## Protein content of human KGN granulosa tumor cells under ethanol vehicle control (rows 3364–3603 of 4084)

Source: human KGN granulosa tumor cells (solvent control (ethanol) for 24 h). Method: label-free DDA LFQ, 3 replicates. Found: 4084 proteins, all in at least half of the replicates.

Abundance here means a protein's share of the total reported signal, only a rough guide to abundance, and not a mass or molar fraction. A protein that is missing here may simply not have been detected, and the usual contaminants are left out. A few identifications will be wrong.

3364. RBM42 RNA-binding protein 42; 10 ppm
3365. DHX57 Putative ATP-dependent RNA helicase DHX57; 10 ppm
3366. DIMT1 Dimethyladenosine transferase; 10 ppm
3367. SDF2L1 Stromal cell-derived factor 2-like protein 1; 10 ppm
3368. VPS53 Vacuolar protein sorting-associated protein 53 homolog; 10 ppm
3369. ABRAXAS2 BRISC complex subunit Abraxas 2; 10 ppm, detected in 2 of 3
3370. NCBP2 Nuclear cap-binding protein subunit 2; 10 ppm
3371. UTP20 Small subunit processome component 20 homolog; 9.9 ppm
3372. COG8 Conserved oligomeric Golgi complex subunit 8; 9.9 ppm
3373. DOCK10 Dedicator of cytokinesis protein 10; 9.9 ppm
3374. HLA-F HLA class I histocompatibility antigen, alpha chain F; 9.9 ppm
3375. DTD1 D-aminoacyl-tRNA deacylase 1; 9.8 ppm
3376. CHP1 Calcineurin B homologous protein 1; 9.8 ppm
3377. ZC3H18 Zinc finger CCCH domain-containing protein 18; 9.8 ppm
3378. CFI Complement factor I; 9.8 ppm
3379. BPHL Serine hydrolase BPHL; 9.7 ppm
3380. CSNK1D/CSNK1E Casein kinase I isoform delta; 9.7 ppm
3381. ATP11A Phospholipid-transporting ATPase IH; 9.7 ppm
3382. HEG1 Protein HEG homolog 1; 9.7 ppm
3383. SUGP2 SURP and G-patch domain-containing protein 2; 9.7 ppm
3384. UBAP2 Ubiquitin-associated protein 2; 9.7 ppm
3385. ERGIC2 Endoplasmic reticulum-Golgi intermediate compartment protein 2; 9.7 ppm
3386. LGALS8 Galectin-8; 9.7 ppm
3387. IRF3 Interferon regulatory factor 3; 9.7 ppm
3388. ZNF428 Zinc finger protein 428; 9.7 ppm
3389. HPS3 BLOC-2 complex member HPS3; 9.7 ppm
3390. NOL3 Nucleolar protein 3; 9.7 ppm
3391. CENPV Centromere protein V; 9.6 ppm
3392. HS2ST1 Heparan sulfate 2-O-sulfotransferase 1; 9.6 ppm
3393. PHAX Phosphorylated adapter RNA export protein; 9.6 ppm
3394. SIGMAR1 Sigma non-opioid intracellular receptor 1; 9.6 ppm
3395. MPHOSPH10 U3 small nucleolar ribonucleoprotein protein MPP10; 9.6 ppm
3396. USP8 Ubiquitin carboxyl-terminal hydrolase 8; 9.5 ppm
3397. ARRB1 Beta-arrestin-1; 9.5 ppm
3398. TRIM2 Tripartite motif-containing protein 2; 9.5 ppm
3399. WDR91 WD repeat-containing protein 91; 9.5 ppm
3400. AMPD3 AMP deaminase 3; 9.5 ppm
3401. TLE3 Transducin-like enhancer protein 3; 9.4 ppm, detected in 2 of 3
3402. UBE2E2/UBE2E3 Ubiquitin-conjugating enzyme E2 E2; 9.4 ppm, detected in 2 of 3
3403. LSM12 Protein LSM12; 9.4 ppm
3404. TRAPPC11 Trafficking protein particle complex subunit 11; 9.4 ppm
3405. UBE2Q1 Ubiquitin-conjugating enzyme E2 Q1; 9.4 ppm
3406. ZNF622 Cytoplasmic 60S subunit biogenesis factor ZNF622; 9.4 ppm
3407. SETD3 Actin-histidine N-methyltransferase; 9.4 ppm
3408. HMG20A High mobility group protein 20A; 9.4 ppm
3409. PRMT3 Protein arginine N-methyltransferase 3; 9.4 ppm
3410. ATP1B1 Sodium/potassium-transporting ATPase subunit beta-1; 9.4 ppm
3411. ANAPC1 Anaphase-promoting complex subunit 1; 9.4 ppm
3412. MOCS2 Molybdopterin synthase sulfur carrier subunit; 9.3 ppm
3413. UBR1 E3 ubiquitin-protein ligase UBR1; 9.3 ppm
3414. SPOCK1 Testican-1; 9.3 ppm
3415. LMAN2L VIP36-like protein; 9.3 ppm
3416. F2R Proteinase-activated receptor 1; 9.3 ppm
3417. IP6K1 Inositol hexakisphosphate kinase 1; 9.2 ppm
3418. RTF2 Replication termination factor 2; 9.2 ppm
3419. GOSR1 Golgi SNAP receptor complex member 1; 9.2 ppm
3420. TRIM56 E3 ubiquitin-protein ligase TRIM56; 9.2 ppm
3421. ALDH4A1 Delta-1-pyrroline-5-carboxylate dehydrogenase, mitochondrial; 9.2 ppm
3422. BAG5 BAG family molecular chaperone regulator 5; 9.2 ppm
3423. ANKRD28 Serine/threonine-protein phosphatase 6 regulatory ankyrin repeat subunit A; 9.2 ppm
3424. XXYLT1 Xyloside xylosyltransferase 1; 9.2 ppm
3425. MRPL17 Large ribosomal subunit protein bL17m; 9.2 ppm
3426. PHLDA1 Pleckstrin homology-like domain family A member 1; 9.1 ppm
3427. FAM98A Protein FAM98A; 9.1 ppm, detected in 2 of 3
3428. NDE1 Nuclear distribution protein nudE homolog 1; 9.1 ppm
3429. MPP1 55 kDa erythrocyte membrane protein; 9.1 ppm
3430. YTHDC1 YTH domain-containing protein 1; 9.1 ppm
3431. PANK4 4'-phosphopantetheine phosphatase; 9.1 ppm
3432. KIRREL1 Kin of IRRE-like protein 1; 9.1 ppm
3433. TMBIM1 Protein lifeguard 3; 9.1 ppm
3434. USE1 Vesicle transport protein USE1; 9.1 ppm
3435. SDHC Succinate dehydrogenase cytochrome b560 subunit, mitochondrial; 9.1 ppm
3436. MAD1L1 Mitotic spindle assembly checkpoint protein MAD1; 9.1 ppm
3437. DAGLB Diacylglycerol lipase-beta; 9.1 ppm
3438. SLC27A4 Long-chain fatty acid transport protein 4; 9.1 ppm
3439. SRC Proto-oncogene tyrosine-protein kinase Src; 9.1 ppm
3440. PUM2 Pumilio homolog 2; 9.1 ppm
3441. FNBP1 Formin-binding protein 1; 9.1 ppm
3442. RBBP6 E3 ubiquitin-protein ligase RBBP6; 9.1 ppm
3443. ACSF3 Malonate--CoA ligase ACSF3, mitochondrial; 9 ppm
3444. GET4 Golgi to ER traffic protein 4 homolog; 9 ppm
3445. UBR5 E3 ubiquitin-protein ligase UBR5; 9 ppm
3446. DYNC2H1 Cytoplasmic dynein 2 heavy chain 1; 9 ppm
3447. CDK5 Cyclin-dependent kinase 5; 9 ppm
3448. MRPL27 Large ribosomal subunit protein bL27m; 9 ppm
3449. LRCH3 DISP complex protein LRCH3; 9 ppm
3450. SNAPIN SNARE-associated protein Snapin; 9 ppm
3451. RRP8 Ribosomal RNA-processing protein 8; 9 ppm
3452. SNX8 Sorting nexin-8; 8.9 ppm
3453. GTPBP10 GTP-binding protein 10; 8.9 ppm
3454. HGH1 Protein HGH1 homolog; 8.9 ppm
3455. SRXN1 Sulfiredoxin-1; 8.9 ppm
3456. GPC6 Glypican-6; 8.9 ppm
3457. EPB41 Protein 4.1; 8.9 ppm
3458. CD200 OX-2 membrane glycoprotein; 8.9 ppm
3459. GTF3C3 General transcription factor 3C polypeptide 3; 8.9 ppm
3460. MTMR9 Myotubularin-related protein 9; 8.8 ppm
3461. ANLN Anillin; 8.8 ppm
3462. VKORC1L1 Vitamin K epoxide reductase complex subunit 1-like protein 1; 8.8 ppm
3463. ASMTL Probable bifunctional dTTP/UTP pyrophosphatase/methyltransferase protein; 8.8 ppm, detected in 2 of 3
3464. NEDD4L E3 ubiquitin-protein ligase NEDD4-like; 8.8 ppm
3465. GAK Cyclin-G-associated kinase; 8.8 ppm
3466. SIL1 Nucleotide exchange factor SIL1; 8.8 ppm
3467. MRPL28 Large ribosomal subunit protein bL28m; 8.8 ppm
3468. STAT5B/STAT5A Signal transducer and activator of transcription 5B; 8.8 ppm
3469. UBP1 Upstream-binding protein 1; 8.8 ppm
3470. ARHGAP22 Rho GTPase-activating protein 22; 8.8 ppm
3471. MRPS28 Small ribosomal subunit protein bS1m; 8.8 ppm
3472. GTPBP1 GTP-binding protein 1; 8.8 ppm
3473. RBPMS RNA-binding protein with multiple splicing; 8.8 ppm
3474. TRAFD1 TRAF-type zinc finger domain-containing protein 1; 8.8 ppm
3475. TERF2IP Telomeric repeat-binding factor 2-interacting protein 1; 8.7 ppm
3476. RABEP1 Rab GTPase-binding effector protein 1; 8.7 ppm
3477. NUDT16L1 Tudor-interacting repair regulator protein; 8.6 ppm
3478. CHPF2 Chondroitin sulfate glucuronyltransferase; 8.6 ppm
3479. WWTR1 WW domain-containing transcription regulator protein 1; 8.6 ppm
3480. SMYD5 Protein-lysine N-trimethyltransferase SMYD5; 8.6 ppm
3481. PGGT1B Geranylgeranyl transferase type-1 subunit beta; 8.6 ppm
3482. SPNS1 Protein spinster homolog 1; 8.6 ppm, detected in 2 of 3
3483. EXOSC3 Exosome complex component RRP40; 8.6 ppm
3484. CDIPT CDP-diacylglycerol--inositol 3-phosphatidyltransferase; 8.6 ppm
3485. DDR2 Discoidin domain-containing receptor 2; 8.6 ppm
3486. INTS3 Integrator complex subunit 3; 8.6 ppm
3487. UBQLN4 Ubiquilin-4; 8.6 ppm
3488. GALM Galactose mutarotase; 8.6 ppm
3489. POLR1D DNA-directed RNA polymerases I and III subunit RPAC2; 8.6 ppm
3490. LYPLAL1 Lysophospholipase-like protein 1; 8.5 ppm, detected in 2 of 3
3491. TAOK1 Serine/threonine-protein kinase TAO1; 8.5 ppm
3492. PPP6R1 Serine/threonine-protein phosphatase 6 regulatory subunit 1; 8.5 ppm, detected in 2 of 3
3493. MTMR1 Phosphatidylinositol-3-phosphate phosphatase MTMR1; 8.5 ppm
3494. TFCP2 Alpha-globin transcription factor CP2; 8.5 ppm
3495. ASH2L Set1/Ash2 histone methyltransferase complex subunit ASH2; 8.5 ppm
3496. PSMG2 Proteasome assembly chaperone 2; 8.5 ppm
3497. AARS2 Alanine--tRNA ligase, mitochondrial; 8.5 ppm
3498. NDUFC1 NADH dehydrogenase [ubiquinone] 1 subunit C1, mitochondrial; 8.5 ppm, detected in 2 of 3
3499. CCDC86 Coiled-coil domain-containing protein 86; 8.5 ppm
3500. NLRX1 NLR family member X1; 8.5 ppm
3501. PIK3C3 Phosphatidylinositol 3-kinase catalytic subunit type 3; 8.5 ppm
3502. TRAPPC4 Trafficking protein particle complex subunit 4; 8.5 ppm
3503. EXOSC2 Exosome complex component RRP4; 8.5 ppm
3504. PPP2R1B Serine/threonine-protein phosphatase 2A 65 kDa regulatory subunit A beta isoform; 8.4 ppm
3505. SNX7 Sorting nexin-7; 8.4 ppm
3506. MLF2 Myeloid leukemia factor 2; 8.4 ppm
3507. DVL2 Segment polarity protein dishevelled homolog DVL-2; 8.4 ppm
3508. EPN2 Epsin-2; 8.4 ppm
3509. MIER1 Mesoderm induction early response protein 1; 8.4 ppm
3510. ARFGEF2 Brefeldin A-inhibited guanine nucleotide-exchange protein 2; 8.4 ppm
3511. ACAP2 Arf-GAP with coiled-coil, ANK repeat and PH domain-containing protein 2; 8.4 ppm
3512. IQGAP3 Ras GTPase-activating-like protein IQGAP3; 8.3 ppm
3513. VPS41 Vacuolar protein sorting-associated protein 41 homolog; 8.3 ppm
3514. TAPBPL Tapasin-related protein; 8.3 ppm
3515. EPG5 Ectopic P granules protein 5 homolog; 8.3 ppm
3516. TRAF2 TNF receptor-associated factor 2; 8.3 ppm
3517. NUDT19 Acyl-coenzyme A diphosphatase NUDT19; 8.3 ppm
3518. SIPA1L1 Signal-induced proliferation-associated 1-like protein 1; 8.2 ppm
3519. SLFN11 Schlafen family member 11; 8.2 ppm
3520. AIFM2 Ferroptosis suppressor protein 1; 8.2 ppm
3521. HPF1 Histone PARylation factor 1; 8.2 ppm
3522. TUSC3 Dolichyl-diphosphooligosaccharide--protein glycosyltransferase subunit TUSC3; 8.2 ppm
3523. NUDCD2 NudC domain-containing protein 2; 8.2 ppm
3524. PUS1 Pseudouridylate synthase 1 homolog; 8.1 ppm
3525. PCDHGB1/PCDHGB2 Protocadherin gamma-B1; 8.1 ppm
3526. MRPL55 Large ribosomal subunit protein mL55; 8.1 ppm
3527. CHMP3 Charged multivesicular body protein 3; 8.1 ppm, detected in 2 of 3
3528. TPRG1L Tumor protein p63-regulated gene 1-like protein; 8.1 ppm
3529. SUPV3L1 ATP-dependent RNA helicase SUPV3L1, mitochondrial; 8.1 ppm
3530. POGLUT1 Protein O-glucosyltransferase 1; 8.1 ppm
3531. ZC3HAV1L Zinc finger CCCH-type antiviral protein 1-like; 8.1 ppm, detected in 2 of 3
3532. TMEM126A Transmembrane protein 126A; 8 ppm, detected in 2 of 3
3533. PREPL Prolyl endopeptidase-like; 8 ppm
3534. ETFDH Electron transfer flavoprotein-ubiquinone oxidoreductase, mitochondrial; 8 ppm
3535. COMMD7 COMM domain-containing protein 7; 8 ppm
3536. DOCK1 Dedicator of cytokinesis protein 1; 8 ppm
3537. TPRKB EKC/KEOPS complex subunit TPRKB; 8 ppm
3538. PTPRA Receptor-type tyrosine-protein phosphatase alpha; 8 ppm
3539. SPG21 Maspardin; 7.9 ppm
3540. CUL7 Cullin-7; 7.9 ppm
3541. GAS6 Growth arrest-specific protein 6; 7.9 ppm
3542. UQCC1 Ubiquinol-cytochrome c reductase complex assembly factor 1; 7.9 ppm
3543. MAPRE3 Microtubule-associated protein RP/EB family member 3; 7.9 ppm
3544. RUSF1 RUS family member 1; 7.9 ppm
3545. AKAP17A A-kinase anchor protein 17A; 7.9 ppm
3546. TRIP4 Activating signal cointegrator 1; 7.9 ppm
3547. SPRYD7 SPRY domain-containing protein 7; 7.8 ppm
3548. AATF Protein AATF; 7.8 ppm
3549. CHD2 Chromodomain-helicase-DNA-binding protein 2; 7.8 ppm
3550. RAB4A Ras-related protein Rab-4A; 7.8 ppm
3551. MRPL21 Large ribosomal subunit protein bL21m; 7.8 ppm
3552. MORF4L2 Mortality factor 4-like protein 2; 7.8 ppm
3553. TRMT5 tRNA (guanine(37)-N(1))-methyltransferase; 7.8 ppm
3554. CD2BP2 CD2 antigen cytoplasmic tail-binding protein 2; 7.8 ppm
3555. EIF2D Eukaryotic translation initiation factor 2D; 7.8 ppm, detected in 2 of 3
3556. ARMCX1 Armadillo repeat-containing X-linked protein 1; 7.8 ppm
3557. UBR2 E3 ubiquitin-protein ligase UBR2; 7.8 ppm
3558. GSK3A Glycogen synthase kinase-3 alpha; 7.8 ppm
3559. HTT Huntingtin; 7.7 ppm
3560. UBE4B Ubiquitin conjugation factor E4 B; 7.7 ppm
3561. EXOSC5 Exosome complex component RRP46; 7.7 ppm
3562. POLR2L DNA-directed RNA polymerases I, II, and III subunit RPABC5; 7.7 ppm
3563. TEX2 Testis-expressed protein 2; 7.7 ppm
3564. HYCC1 Hyccin; 7.7 ppm
3565. BCS1L Mitochondrial chaperone BCS1; 7.7 ppm
3566. MGAT2 Alpha-1,6-mannosyl-glycoprotein 2-beta-N-acetylglucosaminyltransferase; 7.7 ppm, detected in 2 of 3
3567. LBH Protein LBH; 7.7 ppm
3568. H0Y858 Toll-like receptor 9; 7.6 ppm, detected in 2 of 3
3569. EFNB1 Ephrin-B1; 7.6 ppm
3570. ARPIN Arpin; 7.6 ppm, detected in 2 of 3
3571. OGFOD1 Prolyl 3-hydroxylase OGFOD1; 7.6 ppm
3572. PTPN9 Tyrosine-protein phosphatase non-receptor type 9; 7.6 ppm
3573. CHCHD4 Mitochondrial intermembrane space import and assembly protein 40; 7.6 ppm
3574. EEF2K Eukaryotic elongation factor 2 kinase; 7.6 ppm
3575. EIPR1 EARP and GARP complex-interacting protein 1; 7.6 ppm
3576. GLMP Glycosylated lysosomal membrane protein; 7.6 ppm
3577. LCMT1 Leucine carboxyl methyltransferase 1; 7.5 ppm, detected in 2 of 3
3578. AKAP8 A-kinase anchor protein 8; 7.5 ppm
3579. VIPAS39 Spermatogenesis-defective protein 39 homolog; 7.5 ppm
3580. SPRYD4 SPRY domain-containing protein 4; 7.5 ppm
3581. MPC2 Mitochondrial pyruvate carrier 2; 7.5 ppm
3582. THOC5 THO complex subunit 5; 7.5 ppm, detected in 2 of 3
3583. LARP4 La-related protein 4; 7.5 ppm
3584. TSC22D4 TSC22 domain family protein 4; 7.5 ppm
3585. SLC16A3 Monocarboxylate transporter 4; 7.5 ppm
3586. UFSP2 Ufm1-specific protease 2; 7.5 ppm
3587. RNASET2 Ribonuclease T2; 7.5 ppm
3588. PJA2 E3 ubiquitin-protein ligase Praja-2; 7.4 ppm
3589. DHX8 ATP-dependent RNA helicase DHX8; 7.4 ppm
3590. BICD2 Protein bicaudal D homolog 2; 7.4 ppm
3591. PAK4 Serine/threonine-protein kinase PAK 4; 7.4 ppm
3592. BLOC1S1 Biogenesis of lysosome-related organelles complex 1 subunit 1; 7.4 ppm
3593. PVR Poliovirus receptor; 7.4 ppm, detected in 2 of 3
3594. SPAG7 Sperm-associated antigen 7; 7.4 ppm
3595. ME3 NADP-dependent malic enzyme, mitochondrial; 7.4 ppm
3596. PRKACB cAMP-dependent protein kinase catalytic subunit beta; 7.4 ppm, detected in 2 of 3
3597. LYAR Cell growth-regulating nucleolar protein; 7.4 ppm
3598. FBXO30 F-box only protein 30; 7.4 ppm
3599. HMOX1 Heme oxygenase 1; 7.4 ppm, detected in 2 of 3
3600. VWA8 von Willebrand factor A domain-containing protein 8; 7.4 ppm, detected in 2 of 3
3601. PPP2R5C Serine/threonine-protein phosphatase 2A 56 kDa regulatory subunit gamma isoform; 7.3 ppm
3602. MRPS15 Small ribosomal subunit protein uS15m; 7.3 ppm
3603. AMDHD2 N-acetylglucosamine-6-phosphate deacetylase; 7.3 ppm